B2RCM2 (cDNA, FLJ96156, highly similar to Homo sapiens leucyl-tRNA synthetase (LARS), mRNA), Homo sapiens

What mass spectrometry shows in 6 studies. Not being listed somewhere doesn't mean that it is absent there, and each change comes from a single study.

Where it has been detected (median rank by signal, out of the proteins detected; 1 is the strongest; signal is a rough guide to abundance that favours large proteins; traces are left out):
• T2 cells; #160 of 4700 (1 study)
• coronary artery smooth muscle cells; #360 of 3600 (2 studies)
• craniopharyngioma; #1100 of 5300 (1 study)
• hTERT-BJ-5ta fibroblasts; #750 of 2300 (1 study)

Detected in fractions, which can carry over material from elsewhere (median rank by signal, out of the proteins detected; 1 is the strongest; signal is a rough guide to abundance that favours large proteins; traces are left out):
• RPE-1 cells, cell-derived extracellular matrix; #180 of 1200 (1 study)